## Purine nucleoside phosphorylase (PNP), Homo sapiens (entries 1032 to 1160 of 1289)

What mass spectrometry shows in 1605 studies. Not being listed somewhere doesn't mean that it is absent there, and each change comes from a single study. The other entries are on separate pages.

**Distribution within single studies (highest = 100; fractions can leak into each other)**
ECRF24 cells 100, ACHN cells 79, A-498 cells 52, Caki-1 cells 51, down to Caki-2 cells 45
OCI-AML5 cells 100, SIG-M5 cells 55, PLB-985 cells 44, U-937 cells 37, down to THP-1 cells 14
A375 cells 100, SK-MEL-1 cells 77, SH-4 cells 59, RPMI-7951 cells 35, down to SK-MEL-3 cells 1
Kasumi-2 cells 100, COG-LL-319h cells 88, MHH-CALL-3 cells 74, COG-LL-402h cells 67, down to KARPAS-45 cells 26
2102Ep cells 100, embryonic stem cells 73, foreskin fibroblasts 31
NUGC cells 100, MKN cells 99, HFE cells 29
HUVEC 100, iPSC-derived endothelial cells 26, induced pluripotent stem cells 7
fractions of trophectoderm stem cells: whole 100, extracellular vesicles 94
Jurkat cells 100, SK-N-AS cells 54, HEK293T cells 46, CAL-33 cells 36
stromal vascular fraction 100, white adipose tissue 72, adipocytes 22
Hep3B cells 100, Huh7 cells 97, HuH-1 cells 80, HepG2 cells 74, down to SNU-387 cells 14
Jurkat cells 100, NCI-H2030 cells 66, SK-MEL-147 cells 63, K562 cells 58, down to SK-MEL-2 cells 2
SW1990 cells 100, Panc 10.05 cells 60, HPAC cells 48, MIA PaCa-2 cells 35, down to PANC-1 cells 19
NBL-S cells 100, NLF cells 72, SH-SY5Y cells 42
PANC-1 and stellate cell co-culture 100, PANC-1 cells 99, pancreatic stellate cells 44
IGROV1 cells 100, NIH:OVCAR-3 cells 91, ES-2 cells 65, JHOC-5 cells 58, down to OVSAHO cells 28
red blood cells 100, reticulocytes 76, bone marrow reticulocytes 47
fractions of neural stem cells: cytosol 100, whole 89, nucleus 24
MCF10A cells 100, MDA-MB-231 cells 43, BT-549 cells 21
fractions of MDA-MB-231 cells: large extracellular vesicles 100, motile vesicles 75, blebbisomes 54, small extracellular vesicles 19

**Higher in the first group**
PeS-9 (4 µM, 48 h) vs DMSO vehicle [human 22Rv1 prostate cancer cells]: 2.3-fold (n=3)
actinomycin D + nutlin-3a vs untreated [human A549 lung carcinoma cells (lysate)]: 3.4-fold (n=3)
NS1 G184R vs NS1 G184 virus (dsRNA-binding mutant, F103/M106 background) [human A549 cells]: 1.5-fold (n=6)
about 31-33 weeks vs about 20 weeks of gestation [albumin-depleted amniotic fluid from pregnant women]: 1.5-fold (n=7)
24 h after induction vs uninduced, both DMSO vehicle [chromatin fraction of human BLaER1 cells]: 1.6-fold (n=3)
activated platelet-rich plasma vs platelet-poor plasma [blood plasma fractions of elderly patients after depletion of abundant proteins]: 4-fold (n=32)
c9+FTLD-TDP vs healthy control [brain tissue from human donors]: 1.8-fold (n=10)
SARS-CoV-2 infection (24 h) vs mock [human Calu-3 cells]: 1.7-fold (n=3)
hESC-macrophage engraftment vs no macrophages, day 3 [engineered cardiac microtissues from human embryonic stem cell-derived cardiomyocytes and fibroblasts]: 1.7-fold (n=7)
hESC-macrophage engraftment vs no macrophages, day 14 [engineered cardiac microtissues from human embryonic stem cell-derived cardiomyocytes and fibroblasts]: 1.7-fold (n=9)
complicated lesion vs healthy artery [human carotid artery tissue]: quantified only in Complicated lesion (n=5)
complicated lesion vs atheromatous plaque [human carotid artery tissue]: quantified only in Complicated lesion (n=5)
0.1% blood spike-in vs no blood [cerebrospinal fluid from human donors]: 8-fold (n=4)
1% blood spike-in vs no blood [cerebrospinal fluid from human donors]: 31-fold (n=4)
subarachnoid hemorrhage vs control [cerebrospinal fluid from human patients]: 2.5-fold (n=4)
96 h after BCR stimulation vs before stimulation [primary chronic lymphocytic leukemia B cells from peripheral blood of patients, cultured ex vivo]: 1.6-fold (n=6)
Plasmax vs DMEM culture medium [human CRL-1620 brain cancer cells]: 2.1-fold (n=3)
DRESS vs healthy skin [pan-cytokeratin-positive keratinocytes laser-microdissected from FFPE skin biopsies of people]: 1.6-fold (n=5)
toxic epidermal necrolysis vs healthy skin [pan-cytokeratin-positive keratinocytes laser-microdissected from FFPE skin biopsies of people]: 1.7-fold (n=5)
orthochromatic stage vs polychromatophilic stage [FACS-sorted erythroid cells from in vitro differentiation of human CD34+ hematopoietic stem and progenitor cells]: 2.2-fold (n=4)
neoplastic parenchyma vs histologically healthy acinar parenchyma [microdissected parenchymal regions of pancreas from pancreatic ductal adenocarcinoma patients]: 1.9-fold (n=9)
Alzheimer's disease (Braak 4-6) vs non-demented controls (Braak 0-3) [frontal cortex tissue homogenates from human donors]: 1.6-fold (n=30)
cerebral amyloid angiopathy vs non-demented controls (Braak 0-3) [frontal cortex tissue homogenates from human donors]: 1.6-fold (n=5)
5 µM FRB56 vs untreated [patient-derived GNS166 glioma stem cells cultured as adherent neural stem cell cultures]: 1.5-fold (n=4)
UVA irradiation (24 h) vs unirradiated [human HaCaT keratinocyte cell line]: 1.5-fold (n=5)
heat shock vs control [crude chromatin fraction of human HEK293 cells]: 4.6-fold (n=3)
heat shock followed by recovery vs control [crude chromatin fraction of human HEK293 cells]: 4.5-fold (n=3)
Httex1 72Q-GFP vs GFP alone [urea-soluble insoluble fraction of human HEK293 cells transfected with huntingtin exon 1 constructs]: 2.9-fold (n=3)
TSPAN2 overexpression vs CD63 overexpression [extracellular vesicles from human HEK-293T cells]: 3.3-fold (n=3)
MG132 vs DMSO in cysteine-free medium [human HEK293T cells]: 2.5-fold (n=4)
14 days on 3D PDMS scaffolds vs day 0 [CD34-positive hematopoietic stem cells from mobilized peripheral blood of healthy donors, expanded in vitro]: 1.6-fold (n=4)
serum-free substitute vs fetal bovine serum at seeding, 2 weeks culture [3D spheroids of primary human hepatocytes]: 1.9-fold (n=4)
serum-free substitute vs fetal bovine serum at seeding, 3 weeks culture [3D spheroids of primary human hepatocytes]: 1.6-fold (n=4)
HCMV infection (48 h) vs mock, in wild-type cells [human HFF-1 foreskin fibroblasts]: 2.4-fold (n=4)
HCMV infection (72 h) vs mock, in wild-type cells [human HFF-1 foreskin fibroblasts]: 2.1-fold (n=4)
HCMV infection (48 h) vs mock, in ZAP knockout cells [human HFF-1 foreskin fibroblasts]: 2.3-fold (n=4)
HCMV infection (72 h) vs mock, in ZAP knockout cells [human HFF-1 foreskin fibroblasts]: 2.2-fold (n=4)
day 7 vs day 0 of differentiation [human imBMEP-A immortalized bone marrow erythroid progenitor cells]: 2.3-fold (n=8)
iPSC 201B7 vs parental dermal fibroblasts [human induced pluripotent stem cells 201B7 vs human dermal fibroblasts HDF1388 in culture]: 1.7-fold (n=3)
aneurysm tissue without thrombus vs control aorta [infrarenal abdominal aorta tissue from human adults]: 8.2-fold (n=5)
lesional vs non-lesional skin of psoriasis patients [laser-microdissected inner epidermis (excluding stratum corneum) of human skin biopsies]: 1.8-fold (n=8)
lesional psoriasis skin vs healthy control skin [laser-microdissected inner epidermis (excluding stratum corneum) of human skin biopsies]: 2.2-fold (n=8)
pro-fibrotic conditions (no bFGF, higher seeding density) vs control (bFGF) [decellularized extracellular matrix deposited by iPSC-derived cardiac fibroblasts]: 2.5-fold (n=3)
iPSC-derived endothelial cells (day 21) vs undifferentiated iPSCs [human iPSC-derived endothelial cells vs human induced pluripotent stem cells]: 3.7-fold (n=3)
day 4 of differentiation vs day 0 iPSCs [human Ff-I01 iPSCs differentiated into hepatocyte-like cells in 2D culture]: 1.9-fold (n=2)
basal-out suspension culture vs Matrigel culture, both in differentiation medium for 6 days [human jejunal enteroids derived from adult stem cells]: 1.6-fold (n=4)
apical-out suspension culture vs Matrigel culture, both in differentiation medium for 6 days [human jejunal enteroids derived from adult stem cells]: 1.7-fold (n=4)
chronic BRAF-inhibitor resistant vs parental, both DMSO-treated [human K029A melanoma cells]: 3.6-fold (n=3)
ATP6V1E1 knockdown vs non-targeting control [lysosomes isolated by Lyso-IP from human K562 CRISPRi cells (total lysosomal extract)]: 1.7-fold (n=3)
TGF-β1 (48 h) vs untreated [culture medium of human kidney PDGFRβ+ mesenchymal cells]: 1.4-fold (n=3)
CL1-5 cell line vs CL1-0 cell line [membrane proteins from human lung adenocarcinoma cell lines]: 2.2-fold (n=3)
TGF-β1 (10 days) vs untreated [human MCF10A cells]: 1.3-fold (n=2)
palbociclib (7 days) vs DMSO [serum-free culture medium of human MDA-MB-231 breast cancer cells]: 1.3-fold (n=3)
Melbourne Medium vs conventional DMEM, both in 2D culture [human MDA-MB-231 breast cancer cells]: 1.7-fold (n=4)
E14 (1 µM, 18 h) vs DMSO [human MM.1S multiple myeloma cells]: 1.7-fold (n=4)
pancreatoblastoma vs normal [formalin-fixed paraffin-embedded pancreas tissue from people]: 1.9-fold (n=9)
pancreatic ductal adenocarcinoma vs normal [formalin-fixed paraffin-embedded pancreas tissue from people]: 2.2-fold (n=9)
day 59 duct-like organoids vs day 13 pancreatic progenitors [pancreatic cells differentiated in vitro from human embryonic stem cell line HUES8]: 1.7-fold (n=3)
5 uM brequinar (7 days) vs DMSO [human PaTu-8902 pancreatic cancer cells]: 1.3-fold (n=3)
12 h after enzymatic dissociation vs undissociated monolayer [human induced pluripotent stem cell-derived retinal pigment epithelium monolayers]: 1.7-fold (n=3)
48 h after enzymatic dissociation vs undissociated monolayer [human induced pluripotent stem cell-derived retinal pigment epithelium monolayers]: 1.8-fold (n=3)
palbociclib alone (enlarged) vs palbociclib plus Torin1 for 6 days [human RPE1 cells arrested in G1 with palbociclib]: 1.9-fold (n=3)
enlarged cells vs contact-inhibited cells, both in palbociclib for 6 days [human RPE1 cells arrested in G1 with palbociclib]: 1.8-fold (n=3)
10 µM TBBPA vs DMSO (8 days) [in vitro differentiated human SGBS adipocytes]: 1.8-fold (n=4)
10 µM TCBPA vs DMSO (8 days) [in vitro differentiated human SGBS adipocytes]: 1.5-fold (n=4)
psoriatic lesional skin vs healthy skin [skin biopsies of human volunteers and psoriasis patients]: 2.2-fold (n=5)
2 days after wounding vs 1 day after wounding [full-thickness skin biopsies from leg wounds of healthy older adults]: 2.1-fold (n=14)
7 days after wounding vs 1 day after wounding [full-thickness skin biopsies from leg wounds of healthy older adults]: 2.1-fold (n=14)
CDS2 knockout vs control sgRNA [human SK-MEL-2 melanoma cells]: 1.6-fold (n=4)
postoperative leakage vs no leakage, day 1 after surgery [postoperative abdominal drain fluid from patients after pancreatic surgery]: 1.7-fold (n=14)
postoperative leakage vs no leakage, day 3 after surgery [postoperative abdominal drain fluid from patients after pancreatic surgery]: 1.9-fold (n=14)
semantic dementia vs non-demented controls [laser-microdissected grey matter of temporal cortex from human post-mortem brain]: 3.6-fold (n=22)
early-onset Alzheimer's disease vs age-matched cognitively unimpaired younger controls [post-mortem middle temporal lobe grey matter from human donors]: 2.3-fold (n=11)
late-onset Alzheimer's disease vs age-matched cognitively unimpaired older controls [post-mortem middle temporal lobe grey matter from human donors]: 1.6-fold (n=31)
40 nM bis-HTE-dd-cGAMP for 18 h vs untreated [human THP-1 monocytic cells]: 2-fold (n=4)
PMA-differentiated M0 macrophages vs undifferentiated THP-1 monocytes [PMA-differentiated human THP-1 macrophages vs human THP-1 cells]: 1.7-fold (n=3)
squamous cell carcinoma vs basal cell carcinoma [tumour interstitial fluid from human skin tumour biopsies]: 2.8-fold (n=7)
temozolomide for 6 days vs untreated [human U251 glioblastoma cells under continuous temozolomide treatment]: 1.8-fold (n=5)
temozolomide for 10 days vs untreated [human U251 glioblastoma cells under continuous temozolomide treatment]: 1.7-fold (n=5)
U266 EVs vs MM.1s EVs [extracellular vesicles from human U266 multiple myeloma cells vs extracellular vesicles from human MM.1s multiple myeloma cells]: 4.3-fold (n=3)
reconditioning with whole blood vs decellularized [tissue-engineered human veins]: 5.2-fold (n=15)
100 mM ethanol for 48 h vs untreated [human VL-17A cells (HepG2 derivative overexpressing alcohol dehydrogenase and CYP2E1)]: 1.7-fold (n=5)
etoposide-resistant WERI-ETOR vs parental WERI-RB1 [human WERI-RB1 retinoblastoma cells]: 2.9-fold (n=5)

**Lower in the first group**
6 Gy irradiation (48 h) vs untreated, in PBRM1 knockout cells [human 1BR3-hTERT immortalized fibroblasts]: 1.5-fold (n=2)
vemurafenib (24 h) vs untreated [human A375 melanoma cells]: 1.5-fold (n=3)
PRDX6 knockdown vs control siRNA [human A549 lung carcinoma cells]: 1.8-fold (n=3)
PRDX6 knockdown vs control siRNA, both with 4 Gy ionizing radiation [human A549 lung carcinoma cells]: 1.7-fold (n=3)
term vs second trimester gestation [extracellular vesicles isolated from human amniotic fluid]: 2.9-fold (n=6)
osteogenic induction for 14 days vs growth medium (day 0), mock control cells [human ASC/TERT1 adipose-derived mesenchymal stem cells carrying an empty vector]: 2.1-fold (n=3)
osteogenic induction for 14 days vs growth medium (day 0), control shRNA cells [human ASC/TERT1 adipose-derived mesenchymal stem cells carrying a control shRNA vector]: 1.6-fold (n=3)
EBV infection (4 days) vs uninfected [primary B cells isolated from human peripheral blood and cultured]: 1.5-fold (n=3)
EBV infection (7 days) vs uninfected [primary B cells isolated from human peripheral blood and cultured]: 2-fold (n=3)
EBV infection (14 days) vs uninfected [primary B cells isolated from human peripheral blood and cultured]: 2.6-fold (n=3)
EBV infection (28 days) vs uninfected [primary B cells isolated from human peripheral blood and cultured]: 3.1-fold (n=3)
adipogenic differentiation (14 days) vs undifferentiated [human bone marrow-derived mesenchymal stromal cells expanded in culture]: 2.5-fold (n=5)
bone marrow (immature) reticulocytes vs circulating reticulocytes [human bone marrow reticulocytes vs human circulating reticulocytes isolated from peripheral blood]: 1.6-fold (n=4)
BT-549 triple-negative breast cancer cells vs non-tumorigenic MCF-10A cells [human BT-549 breast cancer cells vs human MCF-10A breast epithelial cells]: 4.8-fold (n=9)
cortical organoids (IDMA medium) vs undifferentiated iPSCs [10-week cortical organoids differentiated from human induced pluripotent stem cells vs human induced pluripotent stem cells (UCLiOO017-A-1 line)]: 5.2-fold (n=3)
cortical organoids (BrainPhys medium) vs undifferentiated iPSCs [10-week cortical organoids differentiated from human induced pluripotent stem cells vs human induced pluripotent stem cells (UCLiOO017-A-1 line)]: 4-fold (n=3)
60 days of differentiation vs undifferentiated stem cells [human neocortex-derived neuroepithelial stem cell cultures]: 5.6-fold (n=3)
90 days of differentiation vs undifferentiated stem cells [human neocortex-derived neuroepithelial stem cell cultures]: 3.1-fold (n=3)
120 days of differentiation vs undifferentiated stem cells [human neocortex-derived neuroepithelial stem cell cultures]: 5.3-fold (n=2)
rosiglitazone vs solvent control [adipocytes differentiated in culture from stromal vascular fraction cells of human subcutaneous adipose tissue]: 1.6-fold (n=7)
embryoid bodies vs iPSCs [embryoid bodies differentiated from human hi12 iPSCs vs human hi12 induced pluripotent stem cells]: 1.4-fold (n=3)
doxycycline-induced EWSR1-FLI1 knockdown vs untreated [human EW-22 Ewing sarcoma cells with doxycycline-inducible EWSR1-FLI1 shRNA]: 1.8-fold (n=3)
STIL vs FOXJ1-negative epithelium [laser-microdissected epithelial cells from human fallopian tube lesions and high-grade serous carcinoma]: 1.9-fold (n=8)
gefitinib-resistant HCC827/GR vs parental HCC827 [human HCC827 lung adenocarcinoma cells]: 2.8-fold (n=3)
day 12 of hepatogenic differentiation vs day 0 undifferentiated [human induced pluripotent stem cells undergoing hepatogenic differentiation]: 1.5-fold (n=4)